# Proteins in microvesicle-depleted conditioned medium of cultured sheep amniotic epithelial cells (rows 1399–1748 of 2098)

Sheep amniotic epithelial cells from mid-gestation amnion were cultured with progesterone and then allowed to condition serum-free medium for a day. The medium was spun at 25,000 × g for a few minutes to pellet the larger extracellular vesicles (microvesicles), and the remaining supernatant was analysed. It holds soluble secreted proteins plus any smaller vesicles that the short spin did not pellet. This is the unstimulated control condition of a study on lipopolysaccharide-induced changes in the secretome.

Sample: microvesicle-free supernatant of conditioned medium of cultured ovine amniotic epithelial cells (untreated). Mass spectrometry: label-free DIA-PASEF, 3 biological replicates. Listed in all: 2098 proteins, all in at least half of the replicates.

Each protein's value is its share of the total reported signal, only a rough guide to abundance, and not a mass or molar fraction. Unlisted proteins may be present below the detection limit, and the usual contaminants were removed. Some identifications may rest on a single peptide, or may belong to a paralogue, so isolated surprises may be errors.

* JEQ12_001273 – 1,4-alpha-glucan-branching enzyme | 68 ppm
* JEQ12_012310 – Periplakin | 68 ppm
* JEQ12_014113 – Dynactin subunit 1 | 68 ppm
* JEQ12_011253 – EGF-containing fibulin-like extracellular matrix protein 2 | 68 ppm
* JEQ12_001371 – V-type proton ATPase catalytic subunit A | 68 ppm
* JEQ12_001092 – Deaminated glutathione amidase | 68 ppm
* JEQ12_013804 – Small ribosomal subunit protein uS12 | 68 ppm
* JEQ12_004124 – ADP-sugar pyrophosphatase | 68 ppm
* JEQ12_016506 – Thimet oligopeptidase | 67 ppm
* JEQ12_020151 – POF1B helix-loop-helix domain-containing protein | 67 ppm
* JEQ12_014585 – Short-chain dehydrogenase/reductase family 9C member 7 | 67 ppm
* NPPB – Natriuretic peptides B | 67 ppm, seen in 2 of 3
* JEQ12_003153 – Complement component 1 Q subcomponent-binding protein, mitochondrial | 67 ppm
* JEQ12_005409 – Ig-like domain-containing protein | 66 ppm
* JEQ12_020658 – TNFR-Cys domain-containing protein | 66 ppm
* JEQ12_009780 – NADH-ubiquinone oxidoreductase 75 kDa subunit, mitochondrial | 66 ppm, seen in 2 of 3
* JEQ12_015333 – Epsilon-sarcoglycan | 66 ppm
* JEQ12_009096 – Osteoclast-stimulating factor 1 | 66 ppm
* JEQ12_003394 – Protein kinase domain-containing protein | 66 ppm
* JEQ12_016539 – PDZ and LIM domain protein 4 | 66 ppm
* JEQ12_012961 – Testican-2 | 66 ppm
* JEQ12_006634 – Tankyrase 1-binding protein C-terminal domain-containing protein | 66 ppm
* JEQ12_007737 – Furin | 65 ppm
* JEQ12_016344 – Low-density lipoprotein receptor | 65 ppm
* JEQ12_020303 – Agenet-like domain-containing protein | 65 ppm, seen in 2 of 3
* JEQ12_003548 – Ubiquitin carboxyl-terminal hydrolase | 65 ppm
* JEQ12_009419 – Myc box-dependent-interacting protein 1 | 65 ppm
* JEQ12_015152 – Large ribosomal subunit protein uL3 | 65 ppm
* JEQ12_003626 – Heterogeneous nuclear ribonucleoprotein U | 65 ppm
* JEQ12_017598 – Serine/threonine-protein phosphatase 2A 55 kDa regulatory subunit B | 65 ppm, seen in 2 of 3
* JEQ12_015002 – Calsyntenin-3 | 65 ppm
* JEQ12_007228 – Acetoacetyl-CoA synthetase | 65 ppm
* JEQ12_007968 – Microtubule-associated protein 1A | 64 ppm
* JEQ12_011400 – AP-2 complex subunit alpha | 64 ppm, seen in 2 of 3
* JEQ12_015324 – Cyclin-dependent kinase 4 | 64 ppm, seen in 2 of 3
* JEQ12_002209 – Potassium channel tetramerisation-type BTB domain-containing protein | 64 ppm
* JEQ12_012997 – Non-selective voltage-gated ion channel VDAC2 | 64 ppm
* JEQ12_018907 – Utrophin | 64 ppm
* JEQ12_002511 – Ectonucleotide pyrophosphatase/phosphodiesterase family member 7 | 63 ppm, seen in 2 of 3
* UROD – Uroporphyrinogen decarboxylase | 63 ppm
* JEQ12_001094 – Ubiquitin carboxyl-terminal hydrolase | 63 ppm
* JEQ12_018170 – Guanine nucleotide-binding protein subunit gamma | 63 ppm
* JEQ12_017170 – Protein NDNF | 63 ppm
* JEQ12_008387 – Inter-alpha-trypsin inhibitor heavy chain H4 | 63 ppm
* JEQ12_020051 – Ephrin-B1 | 63 ppm
* JEQ12_008054 – Tryptophan--tRNA ligase, cytoplasmic | 63 ppm
* JEQ12_005237 – Tubulin-folding cofactor B | 63 ppm
* JEQ12_009711 – Unconventional myosin-Ib | 63 ppm
* A0A6P7E274 | 62 ppm
* JEQ12_001539 – 26S proteasome non-ATPase regulatory subunit 2 | 62 ppm
* JEQ12_010754 – Thiopurine S-methyltransferase | 62 ppm
* JEQ12_001063 – Immunoglobulin superfamily member 8 | 62 ppm
* JEQ12_019013 – Uncharacterized protein | 62 ppm
* JEQ12_009894 – Phenylalanine--tRNA ligase beta subunit | 61 ppm
* JEQ12_003234 – Active breakpoint cluster region-related protein | 61 ppm
* JEQ12_009521 – Integrin alpha-6 | 61 ppm
* ACLY – ATP-citrate synthase | 61 ppm
* RPS17 – Small ribosomal subunit protein eS17 | 61 ppm
* JEQ12_010491 – Valine--tRNA ligase | 61 ppm
* JEQ12_002612 – 26S proteasome regulatory subunit 8 | 61 ppm
* JEQ12_007931 – Large ribosomal subunit protein uL18 | 61 ppm
* JEQ12_013736 – Multifunctional protein CAD | 61 ppm
* JEQ12_008705 – Kinesin-like protein | 60 ppm
* TYRP1 – Tyrosinase-related protein 1 | 60 ppm, seen in 2 of 3
* JEQ12_009185 – Multiple PDZ domain protein | 60 ppm
* JEQ12_009917 – small monomeric GTPase | 60 ppm
* JEQ12_001591 – Deoxyuridine 5'-triphosphate nucleotidohydrolase | 60 ppm, seen in 2 of 3
* JEQ12_005384 – Persulfide dioxygenase ETHE1, mitochondrial | 60 ppm
* JEQ12_001936 – Carbonyl reductase (NADPH) | 60 ppm
* JEQ12_016755 – ATP synthase F(1) complex subunit delta, mitochondrial | 60 ppm
* JEQ12_003853 – Filamin-binding LIM protein 1 | 60 ppm
* TES – Testin | 60 ppm
* JEQ12_006341 – START domain-containing protein 10 | 60 ppm
* JEQ12_010313 – Peptidyl-prolyl cis-trans isomerase | 60 ppm, seen in 2 of 3
* JEQ12_000454 – Neuronal growth regulator 1 | 60 ppm
* JEQ12_002207 – Calponin-homology (CH) domain-containing protein | 60 ppm
* JEQ12_001190 – 40S ribosomal protein S4 | 60 ppm
* JEQ12_000698 – Olfactomedin-like domain-containing protein | 60 ppm
* JEQ12_018171 – RNA transcription, translation and transport factor protein | 59 ppm
* ELAVL1 – ELAV-like protein | 59 ppm, seen in 2 of 3
* JEQ12_010740 – UBC core domain-containing protein | 59 ppm, seen in 2 of 3
* JEQ12_017431 – Bifunctional phosphoribosylaminoimidazole carboxylase/phosphoribosylaminoimidazole succinocarboxamide synthetase | 59 ppm
* JEQ12_018928 – Protein-L-isoaspartate(D-aspartate) O-methyltransferase | 59 ppm
* JEQ12_012428 – Ubiquitin domain-containing protein UBFD1 | 59 ppm
* EIF3M – Eukaryotic translation initiation factor 3 subunit M | 59 ppm
* JEQ12_010234 – Proteasome subunit beta | 59 ppm
* JEQ12_003648 – Uncharacterized protein | 59 ppm, seen in 2 of 3
* PYGB – Glycogen phosphorylase, brain form | 59 ppm
* JEQ12_003336 – TATA-binding protein-associated factor 2N | 59 ppm, seen in 2 of 3
* JEQ12_016555 – Multiple epidermal growth factor-like domains protein 10 | 59 ppm
* JEQ12_007093 – ATP-binding cassette sub-family E member 1 | 59 ppm
* JEQ12_008999 – N-acetylneuraminate-9-phosphate synthase | 59 ppm
* JEQ12_000172 – Microtubule-actin cross-linking factor 1 | 59 ppm, seen in 2 of 3
* JEQ12_010621 – RING-type E3 ubiquitin transferase | 59 ppm
* JEQ12_012729 – Aminoacyl tRNA synthase complex-interacting multifunctional protein 2 | 59 ppm
* LAMC2 – Laminin subunit gamma-2 | 59 ppm
* JEQ12_012211 – Insulin-like growth factor-binding protein complex acid labile subunit | 58 ppm
* JEQ12_007510 – Ig-like domain-containing protein | 58 ppm, seen in 2 of 3
* JEQ12_014563 – Dynactin subunit 2 | 58 ppm
* JEQ12_002719 – Proteasome activator complex subunit 3 | 58 ppm
* JEQ12_016155 – Bromodomain-containing protein 2 | 58 ppm, seen in 2 of 3
* JEQ12_011479 – Gastric triacylglycerol lipase | 58 ppm
* JEQ12_002050 – Calcium-binding protein 39-like | 58 ppm
* A0A6P3ESK7 | 58 ppm
* JEQ12_003483 – Small nuclear ribonucleoprotein E | 58 ppm
* JEQ12_012348 – Ribosomal L1 domain-containing protein 1 | 58 ppm
* JEQ12_000639 – Uncharacterized protein | 58 ppm, seen in 2 of 3
* JEQ12_015119 – PH domain-containing protein | 58 ppm
* JEQ12_016586 – Peroxisomal multifunctional enzyme type 2 | 58 ppm
* JEQ12_008547 – CUB domain-containing protein 1 | 58 ppm
* JEQ12_016080 – Coiled-coil domain-containing protein | 58 ppm
* JEQ12_017492 – Vitamin D-binding protein | 57 ppm
* W5QC41 | 57 ppm
* JEQ12_018100 – Carbohydrate sulfotransferase | 57 ppm
* SRSF3 – Serine/arginine-rich splicing factor 3 | 57 ppm, seen in 2 of 3
* JEQ12_003547 – RNA-binding protein RO60 | 57 ppm
* JEQ12_001489 – Interleukin-1 receptor accessory protein | 57 ppm
* JEQ12_011957 – Structural maintenance of chromosomes flexible hinge domain-containing protein 1 | 57 ppm
* JEQ12_007367 – Serine/arginine-rich splicing factor 9 | 57 ppm, seen in 2 of 3
* JEQ12_017865 – Ig-like domain-containing protein | 57 ppm, seen in 2 of 3
* JEQ12_001875 – ATP-dependent 6-phosphofructokinase | 57 ppm
* JEQ12_012579 – Ribosome maturation protein SBDS | 56 ppm, seen in 2 of 3
* JEQ12_000811 – PLAC domain-containing protein | 56 ppm
* JEQ12_013290 – Protein farnesyltransferase/geranylgeranyltransferase type-1 subunit alpha | 56 ppm
* JEQ12_003410 – Serine/arginine-rich splicing factor 1 | 56 ppm
* JEQ12_019754 – Eukaryotic translation initiation factor 2 subunit 3 | 56 ppm
* JEQ12_012446 – RRM domain-containing protein | 56 ppm
* JEQ12_017789 – 26S proteasome regulatory subunit 10B | 56 ppm
* JEQ12_013831 – Exportin-1 | 56 ppm
* JEQ12_015720 – Coatomer subunit gamma | 56 ppm, seen in 2 of 3
* JEQ12_002804 – IF rod domain-containing protein | 56 ppm
* JEQ12_008448 – Semaphorin-3B | 56 ppm
* JEQ12_016806 – Macro domain-containing protein | 56 ppm
* JEQ12_007433 – Phosphatidylinositol transfer protein beta isoform | 56 ppm
* JEQ12_007616 – Uncharacterized protein | 56 ppm
* JEQ12_008738 – Proteasome adapter and scaffold protein ECM29 | 56 ppm
* JEQ12_013327 – Arrestin domain-containing protein 1 | 56 ppm
* W5PF14 | 55 ppm
* JEQ12_010195 – Uncharacterized protein | 55 ppm
* JEQ12_007828 – Isocitrate dehydrogenase [NAD] subunit, mitochondrial | 55 ppm
* Q307G4 – Cytosolic NADP-isocitrate dehydrongenase | 55 ppm
* CTNNB1 – Catenin (Cadherin-associated protein) beta 1 | 55 ppm
* JEQ12_016089 – procollagen galactosyltransferase | 55 ppm
* JEQ12_004318 – ATP-dependent 6-phosphofructokinase | 55 ppm
* JEQ12_017502 – Albumin domain-containing protein | 55 ppm
* JEQ12_019380 – Elongin-C | 55 ppm
* JEQ12_020342 – Cytochrome c oxidase subunit NDUFA4 | 54 ppm, seen in 2 of 3
* JEQ12_007629 – Aldehyde dehydrogenase 1A1 | 54 ppm
* JEQ12_002545 – Hepatocyte growth factor-regulated tyrosine kinase substrate | 54 ppm
* JEQ12_018988 – Cation-independent mannose-6-phosphate receptor | 54 ppm
* JEQ12_014307 – Integrin alpha-5 | 54 ppm, seen in 2 of 3
* JEQ12_011951 – Thymidylate synthase | 54 ppm
* IMPDH – Inosine-5'-monophosphate dehydrogenase | 53 ppm
* W5NWR6 | 53 ppm
* JEQ12_017564 – COP9 signalosome complex subunit 4 | 53 ppm
* W5QIC7 | 53 ppm
* JEQ12_014976 – Alpha-2-macroglobulin-like protein 1 | 53 ppm
* JEQ12_013770 – Uncharacterized protein | 53 ppm
* EIF3A – Eukaryotic translation initiation factor 3 subunit A | 53 ppm, seen in 2 of 3
* JEQ12_010506 – Large proline-rich protein BAG6 | 53 ppm
* JEQ12_003595 – Delta(14)-sterol reductase LBR | 53 ppm, seen in 2 of 3
* JEQ12_007547 – DNA topoisomerase | 53 ppm
* EIF3I – Eukaryotic translation initiation factor 3 subunit I | 53 ppm, seen in 2 of 3
* JEQ12_008187 – 3-ketoacyl-CoA thiolase, peroxisomal | 53 ppm
* JEQ12_012546 – tryptase | 53 ppm
* W5PA64 | 53 ppm
* JEQ12_013497 – Kynurenine--oxoglutarate transaminase 1 | 53 ppm
* W5PRK4 | 53 ppm, seen in 2 of 3
* JEQ12_012101 – Serpin B10 | 52 ppm
* CHD8 – Chromodomain-helicase-DNA-binding protein 8 | 52 ppm
* JEQ12_002655 – Glycylpeptide N-tetradecanoyltransferase | 52 ppm
* W5Q7Z8 | 52 ppm, seen in 2 of 3
* JEQ12_000566 – Tissue factor | 52 ppm
* JEQ12_006505 – Rho GTPase-activating protein 1 | 52 ppm, seen in 2 of 3
* VEGF – Vascular endothelial growth factor A | 52 ppm
* JEQ12_005265 – 26S proteasome non-ATPase regulatory subunit 8 | 52 ppm
* JEQ12_018130 – Uncharacterized protein | 52 ppm
* JEQ12_004474 – Ras-related protein Rab-22A | 52 ppm
* JEQ12_005077 – V-type proton ATPase subunit | 52 ppm
* JEQ12_017064 – Dihydrofolate reductase | 52 ppm
* JEQ12_005219 – Cytochrome c oxidase subunit 6B1 | 51 ppm
* CLIP1 – CAP-Gly domain-containing linker protein 1 isoform X4 | 51 ppm
* JEQ12_008932 – Neurofilament medium polypeptide | 51 ppm
* JEQ12_003232 – Nucleoredoxin | 51 ppm
* JEQ12_020204 – Translocon-associated protein subunit delta | 51 ppm
* JEQ12_017496 – A disintegrin and metalloproteinase with thrombospondin motifs 3 | 51 ppm
* JEQ12_020202 – Neural cell adhesion molecule L1 | 51 ppm
* JEQ12_002979 – Protein flightless-1 homolog | 51 ppm
* JEQ12_005308 – 26S proteasome regulatory subunit 6B | 50 ppm
* JEQ12_008185 – Uncharacterized protein | 50 ppm
* JEQ12_016854 – Transcriptional activator protein Pur-alpha | 50 ppm
* JEQ12_000515 – Calcium-activated chloride channel regulator 1 | 50 ppm, seen in 2 of 3
* JEQ12_004618 – Dolichyl-diphosphooligosaccharide--protein glycosyltransferase subunit 2 | 50 ppm
* JEQ12_007445 – RNA-binding protein EWS | 50 ppm, seen in 2 of 3
* JEQ12_005136 – IST1 homolog | 50 ppm, seen in 2 of 3
* JEQ12_002563 – L-xylulose reductase | 50 ppm, seen in 2 of 3
* JEQ12_002492 – Large ribosomal subunit protein uL30 N-terminal eukaryotes domain-containing protein | 50 ppm, seen in 2 of 3
* JEQ12_006411 – Protein lin-7 homolog | 49 ppm
* JEQ12_001685 – C3H1-type domain-containing protein | 49 ppm
* JEQ12_004051 – Aminopeptidase B | 49 ppm
* JEQ12_008329 – Succinate-CoA ligase subunit beta | 49 ppm
* JEQ12_002552 – Uncharacterized protein | 49 ppm
* JEQ12_017906 – Bcl-2-like protein 2 | 49 ppm, seen in 2 of 3
* JEQ12_005527 – Trans-1,2-dihydrobenzene-1,2-diol dehydrogenase | 49 ppm
* JEQ12_001339 – Leukocyte surface antigen CD47 | 49 ppm
* JEQ12_010940 – non-specific serine/threonine protein kinase | 49 ppm
* JEQ12_019420 – Exostosin GT47 domain-containing protein | 49 ppm
* JEQ12_016051 – Cartilage oligomeric matrix protein | 48 ppm, seen in 2 of 3
* JEQ12_012942 – small monomeric GTPase | 48 ppm, seen in 2 of 3
* JEQ12_002546 – Large ribosomal subunit protein bL12m | 48 ppm
* JEQ12_011276 – Beta-1,4-glucuronyltransferase 1 | 48 ppm
* SNRPD2 – Small nuclear ribonucleoprotein Sm D2 | 48 ppm
* JEQ12_006060 – Spondin-1 | 48 ppm, seen in 2 of 3
* JEQ12_011734 – Mitotic checkpoint protein BUB3 | 48 ppm, seen in 2 of 3
* JEQ12_007831 – Superkiller complex protein 8 | 48 ppm
* JEQ12_008373 – ERC protein 2 | 48 ppm, seen in 2 of 3
* JEQ12_017124 – CMP-N-acetylneuraminate-poly-alpha-2,8-sialyltransferase | 48 ppm
* W5Q9K1 | 48 ppm, seen in 2 of 3
* W5QJ31 | 48 ppm, seen in 2 of 3
* JEQ12_012980 – Uncharacterized protein | 48 ppm
* JEQ12_000183 – Palmitoyl-protein thioesterase 1 | 48 ppm
* JEQ12_010424 – CD2-associated protein | 48 ppm
* CD14 – Monocyte differentiation antigen CD14 | 48 ppm
* JEQ12_011087 – Pre-mRNA-processing factor 19 | 47 ppm
* JEQ12_003773 – Leucine-rich repeat-containing protein 47 | 47 ppm
* JEQ12_009382 – tRNA-binding domain-containing protein | 47 ppm
* JEQ12_017120 – Repulsive guidance molecule BMP co-receptor b | 47 ppm
* JEQ12_014082 – N-acetyl-D-glucosamine kinase | 47 ppm
* W5QDP8 | 47 ppm
* JEQ12_011401 – Chitinase domain-containing protein 1 | 47 ppm, seen in 2 of 3
* JEQ12_002353 – Growth arrest-specific protein 6 | 47 ppm
* EIF3B – Eukaryotic translation initiation factor 3 subunit B | 47 ppm
* JEQ12_010905 – ENTH domain-containing protein | 47 ppm
* JEQ12_000974 – Large ribosomal subunit protein eL33 | 47 ppm
* JEQ12_016898 – Protocadherin gamma-C3 | 47 ppm
* ITM2B – Integral membrane protein 2 | 46 ppm, seen in 2 of 3
* JEQ12_004650 – Lethal(3)malignant brain tumor-like protein 1 | 46 ppm, seen in 2 of 3
* JEQ12_004114 – ATP synthase subunit gamma | 46 ppm
* JEQ12_005529 – Ferritin | 46 ppm, seen in 2 of 3
* JEQ12_004575 – Dynein light chain roadblock | 46 ppm
* JEQ12_013760 – Serine/threonine-protein phosphatase | 46 ppm
* JEQ12_011074 – Amyloid beta precursor like protein 2 | 46 ppm
* JEQ12_015476 – MARVEL domain-containing protein | 46 ppm, seen in 2 of 3
* JEQ12_009686 – Inhibin beta B chain | 45 ppm
* JEQ12_003927 – Glutamine synthetase | 45 ppm
* SLC2A1 – Solute carrier family 2, facilitated glucose transporter member 1 | 45 ppm, seen in 2 of 3
* JEQ12_002539 – Nuclear protein localization protein 4 homolog | 45 ppm, seen in 2 of 3
* JEQ12_005382 – Ly6/PLAUR domain-containing protein 3 | 45 ppm, seen in 2 of 3
* JEQ12_007594 – thioredoxin-disulfide reductase (NADPH) | 45 ppm
* B4GALT1 – Beta-1,4-galactosyltransferase | 45 ppm, seen in 2 of 3
* JEQ12_014567 – Methionine--tRNA ligase, cytoplasmic | 45 ppm, seen in 2 of 3
* JEQ12_005163 – Programmed cell death protein 5 | 45 ppm
* JEQ12_013746 – Nuclear receptor-binding protein | 45 ppm, seen in 2 of 3
* MET – Hepatocyte growth factor receptor | 45 ppm
* EIF3L – Eukaryotic translation initiation factor 3 subunit L | 45 ppm, seen in 2 of 3
* JEQ12_018615 – SH3 domain-binding glutamic acid-rich-like protein | 45 ppm
* JEQ12_004149 – PSI domain-containing protein | 45 ppm
* JEQ12_020075 – Non-POU domain-containing octamer-binding protein | 44 ppm, seen in 2 of 3
* ACACA – Acetyl-CoA carboxylase 1 | 44 ppm, seen in 2 of 3
* JEQ12_002140 – Large ribosomal subunit protein eL21 | 44 ppm
* JEQ12_004374 – Probable carboxypeptidase X1 | 44 ppm
* JEQ12_014620 – WIBG Mago-binding domain-containing protein | 44 ppm
* JEQ12_013634 – Disintegrin and metalloproteinase domain-containing protein 17 | 44 ppm, seen in 2 of 3
* W5PEP4 | 44 ppm
* JEQ12_014928 – G-protein coupled receptors family 3 profile domain-containing protein | 44 ppm, seen in 2 of 3
* W5Q2P7 | 44 ppm, seen in 2 of 3
* JEQ12_005010 – C-C motif chemokine | 44 ppm
* W5PA76 | 44 ppm
* JEQ12_019492 – Matrilin-2 | 44 ppm
* JEQ12_004252 – Protein transport protein SEC23 | 44 ppm
* JEQ12_014156 – Phosducin-like protein 3 | 44 ppm, seen in 2 of 3
* JEQ12_017895 – Capping protein, Arp2/3 and myosin-I linker protein 3 | 43 ppm, seen in 2 of 3
* JEQ12_006476 – Apoptosis inhibitor 5 | 43 ppm
* JEQ12_005139 – AP-1 complex subunit gamma | 43 ppm
* JEQ12_008057 – Uncharacterized protein | 43 ppm, seen in 2 of 3
* JEQ12_016456 – LRRCT domain-containing protein | 43 ppm
* JEQ12_018067 – Gremlin-1 | 43 ppm
* JEQ12_018474 – Dihydrolipoyllysine-residue succinyltransferase component of 2-oxoglutarate dehydrogenase complex, mitochondrial | 43 ppm, seen in 2 of 3
* JEQ12_005552 – Large ribosomal subunit protein uL13 | 43 ppm, seen in 2 of 3
* JEQ12_005803 – Small ribosomal subunit protein uS7 | 43 ppm
* JEQ12_017269 – Rap1 GTPase-GDP dissociation stimulator 1 | 43 ppm
* JEQ12_017707 – ATP synthase F(0) complex subunit e, mitochondrial | 43 ppm
* JEQ12_013500 – TBC1 domain family member 13 | 43 ppm
* JEQ12_003537 – Calcium-transporting ATPase | 42 ppm, seen in 2 of 3
* JEQ12_005474 – SUMO-activating enzyme subunit 1 | 42 ppm
* JEQ12_007035 – Succinate dehydrogenase [ubiquinone] flavoprotein subunit, mitochondrial | 42 ppm, seen in 2 of 3
* TSPAN14 – Tetraspanin | 42 ppm
* JEQ12_002168 – Ornithine aminotransferase | 42 ppm, seen in 2 of 3
* JEQ12_005033 – CCR4-NOT transcription complex subunit 1 | 42 ppm, seen in 2 of 3
* JEQ12_013713 – small monomeric GTPase | 42 ppm
* JEQ12_017818 – Dual specificity mitogen-activated protein kinase kinase 1 | 42 ppm
* JEQ12_014348 – Eukaryotic translation initiation factor 4B | 42 ppm, seen in 2 of 3
* JEQ12_004132 – Uncharacterized protein | 42 ppm, seen in 2 of 3
* JEQ12_019460 – CTHRC1 C-terminal domain-containing protein | 42 ppm
* JEQ12_005947 – Zinc finger protein ZPR1 | 42 ppm, seen in 2 of 3
* STAT1 – Signal transducer and activator of transcription | 42 ppm
* JEQ12_010847 – GDP-mannose 4,6 dehydratase | 42 ppm, seen in 2 of 3
* JEQ12_001309 – Oxygen-dependent coproporphyrinogen-III oxidase, mitochondrial | 42 ppm
* W5P0S6 | 42 ppm, seen in 2 of 3
* JEQ12_017577 – Stress-activated protein kinase JNK | 42 ppm, seen in 2 of 3
* JEQ12_007353 – aldehyde dehydrogenase (NAD(+)) | 42 ppm
* JEQ12_011674 – Caspase-3 | 42 ppm
* W5P0A4 | 41 ppm
* JEQ12_004277 – Beta-soluble NSF attachment protein | 41 ppm, seen in 2 of 3
* JEQ12_001985 – small monomeric GTPase | 41 ppm, seen in 2 of 3
* JEQ12_005811 – Transcription intermediary factor 1-beta | 41 ppm, seen in 2 of 3
* JEQ12_002450 – Galactokinase | 41 ppm
* JEQ12_008407 – ADF-H domain-containing protein | 41 ppm, seen in 2 of 3
* JEQ12_017336 – Polyadenylate-binding protein 4 | 41 ppm
* JEQ12_010520 – MHC class I-like antigen recognition-like domain-containing protein | 41 ppm
* JEQ12_007116 – Histone-lysine N-methyltransferase SETD7 | 41 ppm, seen in 2 of 3
* JEQ12_014309 – Coatomer subunit zeta | 41 ppm
* JEQ12_013153 – ADP/ATP translocase | 41 ppm, seen in 2 of 3
* JEQ12_011188 – Protein phosphatase 1 regulatory subunit 14 | 40 ppm
* JEQ12_007462 – Splicing factor 3A subunit 1 | 40 ppm
* JEQ12_013025 – Uncharacterized protein | 40 ppm
* W5PGH4 | 40 ppm, seen in 2 of 3
* JEQ12_004700 – Phospholipid transfer protein | 40 ppm
* IGF1 – Insulin-like growth factor 1 | 40 ppm, seen in 2 of 3
* JEQ12_001600 – Solute carrier family 2, facilitated glucose transporter member 2 | 40 ppm
* JEQ12_000561 – Glutamate--cysteine ligase regulatory subunit | 40 ppm, seen in 2 of 3
* JEQ12_016333 – AP-1 complex subunit mu-2 | 40 ppm
* ENOPH1 – Enolase-phosphatase E1 | 39 ppm
* JEQ12_011267 – PSP proline-rich domain-containing protein | 39 ppm, seen in 2 of 3
* JEQ12_019751 – HotDog ACOT-type domain-containing protein | 39 ppm, seen in 2 of 3
* JEQ12_001447 – Transferrin receptor protein 1 | 39 ppm
* JEQ12_006087 – Importin N-terminal domain-containing protein | 39 ppm, seen in 2 of 3
* JEQ12_011982 – Vesicle-associated membrane protein-associated protein A | 39 ppm, seen in 2 of 3
* JEQ12_014589 – Prostaglandin E synthase 3 | 39 ppm, seen in 2 of 3
* JEQ12_012627 – 14-3-3 domain-containing protein | 39 ppm
* JEQ12_017181 – Protein transport protein Sec24D | 39 ppm
* JEQ12_005223 – Heat shock protein beta-6 | 39 ppm, seen in 2 of 3
* JEQ12_016125 – MHD domain-containing protein | 39 ppm
* JEQ12_008176 – Leucine-rich repeat flightless-interacting protein 2 | 39 ppm
* JEQ12_016335 – Uncharacterized protein | 39 ppm
* JEQ12_000946 – Ephrin-A1 | 38 ppm
* JEQ12_004062 – Troponin T, cardiac muscle | 38 ppm
* JEQ12_014027 – SAP domain-containing ribonucleoprotein | 38 ppm, seen in 2 of 3
* JEQ12_007066 – AH domain-containing protein | 38 ppm
* W5P6D5 | 38 ppm, seen in 2 of 3
* JEQ12_014338 – Uncharacterized protein | 38 ppm
* JEQ12_000137 – Uncharacterized protein | 38 ppm
* W5QHH5 | 38 ppm, seen in 2 of 3
* JEQ12_006935 – Activated RNA polymerase II transcriptional coactivator p15 | 38 ppm, seen in 2 of 3
* JEQ12_014911 – Matrix Gla protein | 38 ppm, seen in 2 of 3
* JEQ12_015660 – Ig-like domain-containing protein | 38 ppm
* JEQ12_001701 – Eukaryotic translation initiation factor 2A | 38 ppm, seen in 2 of 3
* JEQ12_010676 – Butyrophilin subfamily 2 member A2 | 38 ppm, seen in 2 of 3
* JEQ12_009527 – Cytoplasmic dynein 1 intermediate chain 2 | 38 ppm
* JEQ12_017036 – Tetratricopeptide repeat protein 1 | 38 ppm